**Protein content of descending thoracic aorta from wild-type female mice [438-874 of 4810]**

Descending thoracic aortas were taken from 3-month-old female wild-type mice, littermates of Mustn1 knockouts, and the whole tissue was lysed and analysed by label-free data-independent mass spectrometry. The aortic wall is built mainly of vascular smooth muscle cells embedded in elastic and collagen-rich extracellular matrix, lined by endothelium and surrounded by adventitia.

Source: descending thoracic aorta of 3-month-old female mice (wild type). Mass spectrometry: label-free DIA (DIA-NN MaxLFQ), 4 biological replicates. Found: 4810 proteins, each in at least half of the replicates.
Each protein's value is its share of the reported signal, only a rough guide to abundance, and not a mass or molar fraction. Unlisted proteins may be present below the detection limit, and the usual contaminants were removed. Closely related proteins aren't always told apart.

438. Rps15a, Small ribosomal subunit protein uS8 | 0.028%
439. Fmod, Fibromodulin | 0.028%
440. Cox7a2, Cytochrome c oxidase subunit 7A2, mitochondrial | 0.028%
441. Immt, MICOS complex subunit Mic60 | 0.028%
442. Echs1, Enoyl-CoA hydratase, mitochondrial | 0.028%
443. Uqcrq, Cytochrome b-c1 complex subunit 8 | 0.028%
444. Blvrb, Flavin reductase (NADPH) | 0.027%
445. Rpl12, Large ribosomal subunit protein uL11 | 0.027%
446. Actr2, Actin-related protein 2 | 0.027%
447. Adh7, All-trans-retinol dehydrogenase [NAD(+)] ADH7 | 0.027%
448. Diaph1, Protein diaphanous homolog 1 | 0.027%
449. Tpm4, Tropomyosin alpha-4 chain | 0.027%
450. Adpgk, ADP-dependent glucokinase | 0.027%
451. Sri, Sorcin | 0.027%
452. Vasp, Vasodilator-stimulated phosphoprotein | 0.027%
453. Acsl1, Long-chain-fatty-acid--CoA ligase 1 | 0.027%
454. Sumo2, Small ubiquitin-related modifier 2 | 0.027%
455. Uchl1, Ubiquitin carboxyl-terminal hydrolase isozyme L1 | 0.027%
456. Tnxb, Protein Tnxb | 0.027%
457. Vdac2, Non-selective voltage-gated ion channel VDAC2 | 0.027%
458. Atp2a2, Sarcoplasmic/endoplasmic reticulum calcium ATPase 2 | 0.027%
459. Gnai2, Guanine nucleotide-binding protein G(i) subunit alpha-2 | 0.027%
460. Inmt, Indolethylamine N-methyltransferase | 0.027%
461. Ndufv1, NADH dehydrogenase [ubiquinone] flavoprotein 1, mitochondrial | 0.026%
462. Rab1a, Ras-related protein Rab-1A | 0.026%
463. Cpt2, Carnitine O-palmitoyltransferase 2, mitochondrial | 0.026%
464. Cygb, Cytoglobin | 0.026%
465. Gstt1, Glutathione S-transferase theta-1 | 0.026%
466. Tmem43, Transmembrane protein 43 | 0.026%
467. Uba1, Ubiquitin-like modifier-activating enzyme 1 | 0.026%
468. Stip1, Stress-induced-phosphoprotein 1 | 0.026%
469. Vdac1, Non-selective voltage-gated ion channel VDAC1 | 0.026%
470. Ehd1, EH domain-containing protein 1 | 0.026%
471. Slc25a3, Solute carrier family 25 member 3 | 0.026%
472. Rpl27a, Large ribosomal subunit protein uL15 | 0.026%
473. Sfxn3, Sideroflexin-3 | 0.026%
474. Ivd, Isovaleryl-CoA dehydrogenase, mitochondrial | 0.025%
475. Vdac3, Non-selective voltage-gated ion channel VDAC3 | 0.025%
476. Septin7, Septin-7 | 0.025%
477. Ppp1r12b, Protein phosphatase 1 regulatory subunit 12B | 0.025%
478. Rpn1, Dolichyl-diphosphooligosaccharide--protein glycosyltransferase subunit 1 | 0.025%
479. Hnrnph1, Heterogeneous nuclear ribonucleoprotein H | 0.025%
480. Nutf2, Nuclear transport factor 2 | 0.025%
481. Mpc1, Mitochondrial pyruvate carrier 1 | 0.025%
482. Anxa11, Annexin A11 | 0.025%
483. Col6a2, Collagen alpha-2(VI) chain | 0.025%
484. Arf5, ADP-ribosylation factor 5 | 0.025%
485. Fermt2, Fermitin family homolog 2 | 0.025%
486. Aebp1, Adipocyte enhancer-binding protein 1 | 0.025%
487. Rps13, Small ribosomal subunit protein uS15 | 0.025%
488. Atp5pb, ATP synthase peripheral stalk subunit b, mitochondrial | 0.025%
489. Ak1, Adenylate kinase isoenzyme 1 | 0.025%
490. Npm1, Nucleophosmin | 0.025%
491. Rab7a, Ras-related protein Rab-7a | 0.025%
492. Oplah, 5-oxoprolinase | 0.025%
493. Lox, Protein-lysine 6-oxidase | 0.025%
494. Rps9, Small ribosomal subunit protein uS4 | 0.025%
495. Hnrnpa1, Heterogeneous nuclear ribonucleoprotein A1 | 0.024%
496. Rps25, Small ribosomal subunit protein eS25 | 0.024%
497. Col6a3, Protein Col6a3 | 0.024%
498. Txndc5, Thioredoxin domain-containing protein 5 | 0.024%
499. Pcca, Propionyl-CoA carboxylase alpha chain, mitochondrial | 0.024%
500. Enah, Protein enabled homolog | 0.024%
501. Phb1, Prohibitin 1 | 0.024%
502. Pgp, Glycerol-3-phosphate phosphatase | 0.024%
503. Rpl23, Large ribosomal subunit protein uL14 | 0.024%
504. Sec23a, Protein transport protein Sec23A | 0.024%
505. Arpc5l, Actin-related protein 2/3 complex subunit 5-like protein | 0.024%
506. Dusp3, Dual specificity protein phosphatase 3 | 0.024%
507. Ptbp1, Polypyrimidine tract-binding protein 1 | 0.024%
508. Sfpq, Splicing factor, proline- and glutamine-rich | 0.024%
509. Dnajc11, DnaJ homolog subfamily C member 11 | 0.024%
510. Pgd, 6-phosphogluconate dehydrogenase, decarboxylating | 0.024%
511. Idh3g, Isocitrate dehydrogenase [NAD] subunit gamma 1, mitochondrial | 0.024%
512. Spag9, C-Jun-amino-terminal kinase-interacting protein 4 | 0.024%
513. Psme1, Proteasome activator complex subunit 1 | 0.024%
514. Hmgn3, High mobility group nucleosome-binding domain-containing protein 3 | 0.023%
515. Abhd14b, Putative protein-lysine deacylase ABHD14B | 0.023%
516. Rpl31, Large ribosomal subunit protein eL31 | 0.023%
517. Tmed9, Transmembrane emp24 domain-containing protein 9 | 0.023%
518. Efemp1, EGF-containing fibulin-like extracellular matrix protein 1 | 0.023%
519. Tppp3, Tubulin polymerization-promoting protein family member 3 | 0.023%
520. Septin2, Septin-2 | 0.023%
521. Ndufc2, NADH dehydrogenase [ubiquinone] 1 subunit C2 | 0.023%
522. Sorbs1, Sorbin and SH3 domain-containing protein 1 | 0.023%
523. Rpl18, Large ribosomal subunit protein eL18 | 0.023%
524. Cpne3, Copine-3 | 0.023%
525. Rps28, Small ribosomal subunit protein eS28 | 0.023%
526. Pdlim5, PDZ and LIM domain protein 5 | 0.023%
527. Ddt, D-dopachrome decarboxylase | 0.023%
528. Stom, Stomatin | 0.023%
529. Fbn1, Fibrillin-1 | 0.023%
530. Rab1b, Ras-related protein Rab-1B | 0.023%
531. Vps29, Vacuolar protein sorting-associated protein 29 | 0.023%
532. Cd36, Platelet glycoprotein 4 | 0.023%
533. Pdia4, Protein disulfide-isomerase A4 | 0.023%
534. Coro1c, Coronin-1C | 0.023%
535. Psmb1, Proteasome subunit beta type-1 | 0.023%
536. Mylk2, Myosin light chain kinase 2, skeletal/cardiac muscle | 0.023%
537. Elob, Elongin-B | 0.023%
538. Rpl8, Large ribosomal subunit protein uL2 | 0.022%
539. Por, NADPH--cytochrome P450 reductase | 0.022%
540. Cox6a1, Cytochrome c oxidase subunit 6A1, mitochondrial | 0.022%
541. Ddx39b, Spliceosome RNA helicase Ddx39b | 0.022%
542. Lyplal1, Lysophospholipase-like protein 1 | 0.022%
543. Rps11, Small ribosomal subunit protein uS17 | 0.022%
544. Ppp2r1a, Serine/threonine-protein phosphatase 2A 65 kDa regulatory subunit A alpha isoform | 0.022%
545. Esyt1, Extended synaptotagmin-1 | 0.022%
546. Eef1b, Elongation factor 1-beta | 0.022%
547. Cttn, Src substrate cortactin | 0.022%
548. Cct8, T-complex protein 1 subunit theta | 0.022%
549. Rpl17, Large ribosomal subunit protein uL22 | 0.022%
550. Pabpc1, Polyadenylate-binding protein 1 | 0.022%
551. Fth1, Ferritin heavy chain | 0.022%
552. F13a1, Coagulation factor XIII A chain | 0.022%
553. Samm50, Sorting and assembly machinery component 50 homolog | 0.022%
554. Usp5, Ubiquitin carboxyl-terminal hydrolase 5 | 0.022%
555. Pecam1, Platelet endothelial cell adhesion molecule | 0.022%
556. Cltb, Clathrin light chain B | 0.022%
557. Rps21, Small ribosomal subunit protein eS21 | 0.022%
558. Atp5mk, ATP synthase F(0) complex subunit k, mitochondrial | 0.021%
559. Tgm2, Protein-glutamine gamma-glutamyltransferase 2 | 0.021%
560. Psma1, Proteasome subunit alpha type-1 | 0.021%
561. Srsf3, Serine/arginine-rich splicing factor 3 | 0.021%
562. Rack1, Small ribosomal subunit protein RACK1 | 0.021%
563. Hint1, Adenosine 5'-monophosphoramidase HINT1 | 0.021%
564. Rps3a, Small ribosomal subunit protein eS1 | 0.021%
565. Rpl5, Large ribosomal subunit protein uL18 | 0.021%
566. Asph, Aspartyl/asparaginyl beta-hydroxylase | 0.021%
567. Eml2, Echinoderm microtubule-associated protein-like 2 | 0.021%
568. Rbbp9, Serine hydrolase RBBP9 | 0.021%
569. Ndufs3, NADH dehydrogenase [ubiquinone] iron-sulfur protein 3, mitochondrial | 0.021%
570. S100a13, Protein S100-A13 | 0.021%
571. Macroh2a1, Core histone macro-H2A.1 | 0.021%
572. Hnrnpm, Heterogeneous nuclear ribonucleoprotein M | 0.021%
573. Nckap1, Nck-associated protein 1 | 0.021%
574. Ndufs2, NADH dehydrogenase [ubiquinone] iron-sulfur protein 2, mitochondrial | 0.021%
575. Echdc1, Ethylmalonyl-CoA decarboxylase | 0.021%
576. Dock1, Dedicator of cytokinesis protein 1 | 0.021%
577. Sar1a, Small COPII coat GTPase SAR1A | 0.021%
578. Pcbp1, Poly(rC)-binding protein 1 | 0.021%
579. Ddx5, Probable ATP-dependent RNA helicase DDX5 | 0.021%
580. Sgcd, Delta-sarcoglycan | 0.021%
581. Khsrp, Far upstream element-binding protein 2 | 0.021%
582. Ahsa1, Activator of 90 kDa heat shock protein ATPase homolog 1 | 0.02%
583. Fgg, Fibrinogen gamma chain | 0.02%
584. Mtch2, Mitochondrial carrier homolog 2 | 0.02%
585. Tomm20, Mitochondrial import receptor subunit TOM20 homolog | 0.02%
586. Acaca, Acetyl-CoA carboxylase 1 | 0.02%
587. Psma7, Proteasome subunit alpha type-7 | 0.02%
588. Uqcrh, Cytochrome b-c1 complex subunit 6, mitochondrial | 0.02%
589. Capza2, F-actin-capping protein subunit alpha-2 | 0.02%
590. Map4, Microtubule-associated protein 4 | 0.02%
591. Txndc17, Thioredoxin domain-containing protein 17 | 0.02%
592. Rpl32, Large ribosomal subunit protein eL32 | 0.02%
593. Dpep1, Dipeptidase 1 | 0.02%
594. Ddost, Dolichyl-diphosphooligosaccharide--protein glycosyltransferase 48 kDa subunit | 0.02%
595. Nt5c, 5'(3')-deoxyribonucleotidase, cytosolic type | 0.02%
596. Lrp1, Prolow-density lipoprotein receptor-related protein 1 | 0.02%
597. Ndufa2, NADH dehydrogenase [ubiquinone] 1 alpha subcomplex subunit 2 | 0.02%
598. Marcks, Myristoylated alanine-rich C-kinase substrate | 0.02%
599. Psma5, Proteasome subunit alpha type-5 | 0.02%
600. Psma2, Proteasome subunit alpha type-2 | 0.02%
601. Pcp4l1, Purkinje cell protein 4-like protein 1 | 0.02%
602. Dpt, Dermatopontin | 0.02%
603. Pgm1, Phosphoglucomutase-1 | 0.02%
604. Efemp2, EGF-containing fibulin-like extracellular matrix protein 2 | 0.02%
605. Aldh4a1, Delta-1-pyrroline-5-carboxylate dehydrogenase, mitochondrial | 0.02%
606. Ca1, Carbonic anhydrase 1 | 0.02%
607. Mxra7, Matrix-remodeling-associated protein 7 | 0.019%
608. Eif4h, Eukaryotic translation initiation factor 4H | 0.019%
609. Cisd1, CDGSH iron-sulfur domain-containing protein 1 | 0.019%
610. Fabp5, Fatty acid-binding protein 5 | 0.019%
611. C3, Complement C3 | 0.019%
612. Rps10, Small ribosomal subunit protein eS10 | 0.019%
613. Sntb2, Beta-2-syntrophin | 0.019%
614. Rpl29, Large ribosomal subunit protein eL29 | 0.019%
615. Ptges3, Prostaglandin E synthase 3 | 0.019%
616. Hspb6, Heat shock protein beta-6 | 0.019%
617. Col6a1, Collagen alpha-1(VI) chain | 0.019%
618. Ncl, Nucleolin | 0.019%
619. Rrbp1, Ribosome-binding protein 1 | 0.019%
620. Cct2, T-complex protein 1 subunit beta | 0.019%
621. Arpc1b, Actin-related protein 2/3 complex subunit 1B | 0.019%
622. Pon3, Serum paraoxonase/lactonase 3 | 0.019%
623. Dap3, Small ribosomal subunit protein mS29 | 0.019%
624. Sspn, Sarcospan | 0.019%
625. Mcpt4, Mast cell protease 4 | 0.019%
626. Hsd17b10, 3-hydroxyacyl-CoA dehydrogenase type-2 | 0.019%
627. Rplp0, Large ribosomal subunit protein uL10 | 0.019%
628. Lamb2, Laminin subunit beta-2 | 0.019%
629. Endod1, Endonuclease domain-containing 1 protein | 0.019%
630. Ifitm3, Interferon-induced transmembrane protein 3 | 0.019%
631. Eln, Elastin | 0.019%
632. Psma4, Proteasome subunit alpha type-4 | 0.019%
633. Akr1a1, Aldo-keto reductase family 1 member A1 | 0.019%
634. Rpl10a, Large ribosomal subunit protein uL1 | 0.019%
635. Cp, Ceruloplasmin | 0.019%
636. Macroh2a2, Core histone macro-H2A.2 | 0.019%
637. Atp5me, ATP synthase F(0) complex subunit e, mitochondrial | 0.019%
638. Sorbs2, Sorbin and SH3 domain-containing protein 2 | 0.019%
639. Ap2m1, AP-2 complex subunit mu | 0.018%
640. Adh5, Alcohol dehydrogenase class-3 | 0.018%
641. Ndufb3, NADH dehydrogenase [ubiquinone] 1 beta subcomplex subunit 3 | 0.018%
642. Sidt2, SID1 transmembrane family member 2 | 0.018%
643. Ahcy, Adenosylhomocysteinase | 0.018%
644. Siglec1, Sialoadhesin | 0.018%
645. Pgls, 6-phosphogluconolactonase | 0.018%
646. G6pdx, Glucose-6-phosphate 1-dehydrogenase X | 0.018%
647. Lims1, LIM and senescent cell antigen-like-containing domain protein 1 | 0.018%
648. Apoe, Apolipoprotein E | 0.018%
649. Esd, S-formylglutathione hydrolase | 0.018%
650. Srsf2, Serine/arginine-rich splicing factor 2 | 0.018%
651. Tes, Testin | 0.018%
652. Dynll1, Dynein light chain 1, cytoplasmic | 0.018%
653. Palld, Palladin | 0.018%
654. Clu, Clusterin | 0.018%
655. Ndufs4, NADH dehydrogenase [ubiquinone] iron-sulfur protein 4, mitochondrial | 0.018%
656. Lman2, Vesicular integral-membrane protein VIP36 | 0.018%
657. Septin9, Septin-9 | 0.018%
658. Cacna2d1, Voltage-dependent calcium channel subunit alpha-2/delta-1 | 0.018%
659. Coro1b, Coronin-1B | 0.018%
660. Itpr1, Inositol 1,4,5-trisphosphate-gated calcium channel ITPR1 | 0.018%
661. Vps37c, Vacuolar protein sorting-associated protein 37C | 0.018%
662. Plin4, Perilipin-4 | 0.018%
663. Eif4a2, Eukaryotic initiation factor 4A-II | 0.018%
664. Akap12, A-kinase anchor protein 12 | 0.018%
665. Niban1, Protein Niban 1 | 0.018%
666. Ctsd, Cathepsin D | 0.018%
667. Hpcal1, Hippocalcin-like protein 1 | 0.018%
668. Slc25a1, Tricarboxylate transport protein, mitochondrial | 0.018%
669. Ube2l3, Ubiquitin-conjugating enzyme E2 L3 | 0.018%
670. Efhd2, EF-hand domain-containing protein D2 | 0.018%
671. Add1, Alpha-adducin | 0.018%
672. Map1b, Microtubule-associated protein 1B | 0.018%
673. Hspa4, Heat shock 70 kDa protein 4 | 0.018%
674. Cct4, T-complex protein 1 subunit delta | 0.018%
675. Atp1b3, Sodium/potassium-transporting ATPase subunit beta-3 | 0.018%
676. Sypl1, Synaptophysin-like protein 1 | 0.018%
677. Dctn2, Dynactin subunit 2 | 0.018%
678. Tpt1, Translationally-controlled tumor protein | 0.018%
679. Atp1a2, Sodium/potassium-transporting ATPase subunit alpha-2 | 0.018%
680. Susd5, Sushi domain containing 5 | 0.017%
681. Sgcb, Beta-sarcoglycan | 0.017%
682. Gpc6, Glypican-6 | 0.017%
683. Cyb5b, Cytochrome b5 type B | 0.017%
684. Rpl7a, Large ribosomal subunit protein eL8 | 0.017%
685. Atp5if1, ATPase inhibitor, mitochondrial | 0.017%
686. Ndufb10, NADH dehydrogenase [ubiquinone] 1 beta subcomplex subunit 10 | 0.017%
687. Cox7a1, Cytochrome c oxidase subunit 7A1, mitochondrial | 0.017%
688. Myof, Myoferlin | 0.017%
689. Anp32a, Acidic leucine-rich nuclear phosphoprotein 32 family member A | 0.017%
690. Srsf1, Serine/arginine-rich splicing factor 1 | 0.017%
691. Anxa7, Annexin A7 | 0.017%
692. Sparc, SPARC | 0.017%
693. Kng1, Kininogen-1 | 0.017%
694. Emd, Emerin | 0.017%
695. Set, Protein SET | 0.017%
696. Mapre1, Microtubule-associated protein RP/EB family member 1 | 0.017%
697. Ckap4, Cytoskeleton-associated protein 4 | 0.017%
698. Arf4, ADP-ribosylation factor 4 | 0.017%
699. Coq5, 2-methoxy-6-polyprenyl-1,4-benzoquinol methylase, mitochondrial | 0.017%
700. Ndufa9, NADH dehydrogenase [ubiquinone] 1 alpha subcomplex subunit 9, mitochondrial | 0.017%
701. Rab5b, Ras-related protein Rab-5B | 0.017%
702. Ubxn1, UBX domain-containing protein 1 | 0.017%
703. Mustn1, Musculoskeletal embryonic nuclear protein 1 | 0.017%
704. Psmb4, Proteasome subunit beta type-4 | 0.017%
705. Vps35, Vacuolar protein sorting-associated protein 35 | 0.017%
706. Manf, Mesencephalic astrocyte-derived neurotrophic factor | 0.017%
707. St13, Hsc70-interacting protein | 0.017%
708. Flnc, Filamin-C | 0.017%
709. B2m, Beta-2-microglobulin | 0.017%
710. Lrrc59, Leucine-rich repeat-containing protein 59 | 0.017%
711. Glrx3, Glutaredoxin-3 | 0.017%
712. Uqcr10, Cytochrome b-c1 complex subunit 9 | 0.017%
713. Dag1, Dystroglycan 1 | 0.017%
714. Msra, Mitochondrial peptide methionine sulfoxide reductase | 0.017%
715. Ctsh, Pro-cathepsin H | 0.017%
716. Psmc1, 26S proteasome regulatory subunit 4 | 0.017%
717. Chp1, Calcineurin B homologous protein 1 | 0.017%
718. Esyt2, Extended synaptotagmin-2 | 0.017%
719. Rpl24, Large ribosomal subunit protein eL24 | 0.017%
720. Cmpk1, UMP-CMP kinase | 0.017%
721. Prkcsh, Glucosidase 2 subunit beta | 0.017%
722. Rpl7, Large ribosomal subunit protein uL30 | 0.017%
723. Phpt1, 14 kDa phosphohistidine phosphatase | 0.017%
724. Q8C3W1, Uncharacterized protein C1orf198 homolog | 0.017%
725. Cd200, OX-2 membrane glycoprotein | 0.016%
726. Psma3, Proteasome subunit alpha type-3 | 0.016%
727. Cndp2, Cytosolic non-specific dipeptidase | 0.016%
728. Rps2, Small ribosomal subunit protein uS5 | 0.016%
729. Pnp, Purine nucleoside phosphorylase | 0.016%
730. Ncam1, Neural cell adhesion molecule 1 | 0.016%
731. Ap2b1, AP-2 complex subunit beta | 0.016%
732. Rpl28, Large ribosomal subunit protein eL28 | 0.016%
733. Pdlim4, PDZ and LIM domain protein 4 | 0.016%
734. Cspg4, Chondroitin sulfate proteoglycan 4 | 0.016%
735. Rps5, Small ribosomal subunit protein uS7 | 0.016%
736. Bcap31, B-cell receptor-associated protein 31 | 0.016%
737. Ssr1, Translocon-associated protein subunit alpha | 0.016%
738. Tpd52l2, Tumor protein D54 | 0.016%
739. Cat, Catalase | 0.016%
740. Pcmt1, Protein-L-isoaspartate(D-aspartate) O-methyltransferase | 0.016%
741. Actr1a, Alpha-centractin | 0.016%
742. Rps18, Small ribosomal subunit protein uS13 | 0.016%
743. Psmc4, 26S proteasome regulatory subunit 6B | 0.016%
744. Snap23, Synaptosomal-associated protein 23 | 0.016%
745. Myh10, Myosin-10 | 0.016%
746. Phb2, Prohibitin-2 | 0.016%
747. Plg, Plasminogen | 0.016%
748. Vwa5a, von Willebrand factor A domain-containing protein 5A | 0.016%
749. Atp5mf, ATP synthase F(0) complex subunit f, mitochondrial | 0.016%
750. Arpc2, Actin-related protein 2/3 complex subunit 2 | 0.016%
751. Capzb, F-actin-capping protein subunit beta | 0.016%
752. Septin8, Septin-8 | 0.016%
753. Hyou1, Hypoxia up-regulated protein 1 | 0.016%
754. Psmb6, Proteasome subunit beta type-6 | 0.016%
755. Blvra, Biliverdin reductase A | 0.016%
756. Dennd2c, DENN domain-containing protein 2C | 0.016%
757. Synpo2, Synaptopodin-2 | 0.016%
758. Arl3, ADP-ribosylation factor-like protein 3 | 0.016%
759. Mt-Cyb, Cytochrome b | 0.016%
760. Rpl6, Large ribosomal subunit protein eL6 | 0.016%
761. Pygl, Glycogen phosphorylase, liver form | 0.016%
762. Anp32b, Acidic leucine-rich nuclear phosphoprotein 32 family member B | 0.016%
763. Psmb2, Proteasome subunit beta type-2 | 0.016%
764. Plec, Plectin | 0.016%
765. Picalm, Phosphatidylinositol-binding clathrin assembly protein | 0.016%
766. Ap2a2, AP-2 complex subunit alpha-2 | 0.016%
767. Fbln2, Fibulin-2 | 0.016%
768. Pea15, Astrocytic phosphoprotein PEA-15 | 0.016%
769. Mgst1, Microsomal glutathione S-transferase 1 | 0.016%
770. Rps26, Small ribosomal subunit protein eS26 | 0.016%
771. A1bg, Alpha-1B-glycoprotein | 0.016%
772. Fus, RNA-binding protein FUS | 0.016%
773. Snrpg, Small nuclear ribonucleoprotein G | 0.016%
774. Kidins220, Protein Kidins220 | 0.016%
775. Hnrnpc, Heterogeneous nuclear ribonucleoproteins C1/C2 | 0.016%
776. Ralb, Ras-related protein Ral-B | 0.016%
777. Scp2, Sterol carrier protein 2 | 0.016%
778. Rps16, Small ribosomal subunit protein uS9 | 0.015%
779. Ighg2b, Isoform of P01867, Protein Ighg2b | 0.015%
780. Mtarc2, Mitochondrial amidoxime reducing component 2 | 0.015%
781. Cct3, T-complex protein 1 subunit gamma | 0.015%
782. Ppp2ca, Serine/threonine-protein phosphatase 2A catalytic subunit alpha isoform | 0.015%
783. H2ac21, Histone H2A type 2-B | 0.015%
784. Dmd, Dystrophin | 0.015%
785. Gna11, Guanine nucleotide-binding protein subunit alpha-11 | 0.015%
786. Pccb, Propionyl-CoA carboxylase beta chain, mitochondrial | 0.015%
787. Vamp3, Vesicle-associated membrane protein 3 | 0.015%
788. Trappc3, Trafficking protein particle complex subunit 3 | 0.015%
789. Sncg, Gamma-synuclein | 0.015%
790. Rpl26, Large ribosomal subunit protein uL24 | 0.015%
791. Nsfl1c, NSFL1 cofactor p47 | 0.015%
792. Vwf, von Willebrand factor | 0.015%
793. Maob, Amine oxidase [flavin-containing] B | 0.015%
794. Nedd8, Ubiquitin-like protein NEDD8 | 0.015%
795. Lmnb2, Lamin-B2 | 0.015%
796. Mapk1, Mitogen-activated protein kinase 1 | 0.015%
797. Rpl15, Large ribosomal subunit protein eL15 | 0.015%
798. Rps6, Small ribosomal subunit protein eS6 | 0.015%
799. Hsd17b12, Very-long-chain 3-oxoacyl-CoA reductase | 0.015%
800. Glrx, Glutaredoxin-1 | 0.015%
801. Acadsb, Short/branched chain specific acyl-CoA dehydrogenase, mitochondrial | 0.015%
802. Atp5po, ATP synthase peripheral stalk subunit OSCP, mitochondrial | 0.015%
803. Hip1r, Huntingtin-interacting protein 1-related protein | 0.015%
804. Slc25a11, Mitochondrial 2-oxoglutarate/malate carrier protein | 0.015%
805. Serpine2, Glia-derived nexin | 0.015%
806. Camk2g, Calcium/calmodulin-dependent protein kinase type II subunit gamma | 0.015%
807. Vapb, Vesicle-associated membrane protein-associated protein B | 0.015%
808. Pdxk, Pyridoxal kinase | 0.015%
809. Csde1, Cold shock domain-containing protein E1 | 0.015%
810. Dars1, Aspartate--tRNA ligase, cytoplasmic | 0.015%
811. Thbs1, Thrombospondin-1 | 0.015%
812. Pygb, Glycogen phosphorylase, brain form | 0.015%
813. Mri1, Methylthioribose-1-phosphate isomerase | 0.015%
814. Chchd3, MICOS complex subunit Mic19 | 0.015%
815. Mgll, Monoglyceride lipase | 0.015%
816. Pgrmc2, Membrane-associated progesterone receptor component 2 | 0.015%
817. Pa2g4, Proliferation-associated protein 2G4 | 0.015%
818. Pcbp2, Poly(rC)-binding protein 2 | 0.015%
819. Chmp4b, Charged multivesicular body protein 4b | 0.015%
820. Lamp2, Lysosome-associated membrane glycoprotein 2 | 0.015%
821. Lrpap1, Alpha-2-macroglobulin receptor-associated protein | 0.015%
822. Tmem119, Transmembrane protein 119 | 0.014%
823. Txndc12, Thioredoxin domain-containing protein 12 | 0.014%
824. Ttc7b, Tetratricopeptide repeat protein 7B | 0.014%
825. Hint2, Adenosine 5'-monophosphoramidase HINT2 | 0.014%
826. Rpl19, Large ribosomal subunit protein eL19 | 0.014%
827. Plcd1, 1-phosphatidylinositol 4,5-bisphosphate phosphodiesterase delta-1 | 0.014%
828. Pfkp, ATP-dependent 6-phosphofructokinase, platelet type | 0.014%
829. Cfl2, Cofilin-2 | 0.014%
830. Hdgfl3, Hepatoma-derived growth factor-related protein 3 | 0.014%
831. Lta4h, Leukotriene A-4 hydrolase | 0.014%
832. Lap3, Cytosol aminopeptidase | 0.014%
833. Stx12, Syntaxin-12 | 0.014%
834. Twf1, Twinfilin-1 | 0.014%
835. Mesd, LRP chaperone MESD | 0.014%
836. Psmc2, 26S proteasome regulatory subunit 7 | 0.014%
837. Atl3, Atlastin-3 | 0.014%
838. Map1lc3b, Microtubule-associated protein 1 light chain 3 beta | 0.014%
839. Rpl27, Large ribosomal subunit protein eL27 | 0.014%
840. Des, Desmin | 0.014%
841. Pfkm, ATP-dependent 6-phosphofructokinase, muscle type | 0.014%
842. Ctsz, Cathepsin Z | 0.014%
843. Sub1, Activated RNA polymerase II transcriptional coactivator p15 | 0.014%
844. Aifm1, Apoptosis-inducing factor 1, mitochondrial | 0.014%
845. Lypla1, Acyl-protein thioesterase 1 | 0.014%
846. Gstm5, Glutathione S-transferase Mu 5 | 0.014%
847. Xirp1, Xin actin-binding repeat-containing protein 1 | 0.014%
848. Carhsp1, Calcium-regulated heat stable protein 1 | 0.014%
849. Tbca, Tubulin-specific chaperone A | 0.014%
850. Hk1, Hexokinase-1 | 0.014%
851. Ces1c, Carboxylesterase 1C | 0.014%
852. Ech1, Delta(3,5)-Delta(2,4)-dienoyl-CoA isomerase, mitochondrial | 0.014%
853. Snx2, Sorting nexin-2 | 0.014%
854. Psme2, Proteasome activator complex subunit 2 | 0.014%
855. Rad23a, UV excision repair protein RAD23 homolog A | 0.014%
856. Hk2, Hexokinase-2 | 0.014%
857. Pdgfrb, Platelet-derived growth factor receptor beta | 0.014%
858. Nnt, NAD(P) transhydrogenase, mitochondrial | 0.014%
859. Skp1, S-phase kinase-associated protein 1 | 0.014%
860. Mccc1, Methylcrotonoyl-CoA carboxylase subunit alpha, mitochondrial | 0.014%
861. Srsf7, Serine/arginine-rich splicing factor 7 | 0.014%
862. Ighm, Immunoglobulin heavy constant mu | 0.014%
863. Rpn2, Dolichyl-diphosphooligosaccharide--protein glycosyltransferase subunit 2 | 0.014%
864. Eif4b, Eukaryotic translation initiation factor 4B | 0.014%
865. Spta1, Spectrin alpha chain, erythrocytic 1 | 0.014%
866. Islr, Immunoglobulin superfamily containing leucine-rich repeat protein | 0.014%
867. Acat2, Acetyl-CoA acetyltransferase, cytosolic | 0.014%
868. Snx18, Sorting nexin-18 | 0.014%
869. Psma6, Proteasome subunit alpha type-6 | 0.014%
870. Bsg, Basigin | 0.014%
871. Hdlbp, Vigilin | 0.014%
872. Apoa4, Apolipoprotein A-IV | 0.014%
873. Sec61b, Protein transport protein Sec61 subunit beta | 0.014%
874. Elavl1, ELAV-like protein 1 | 0.014%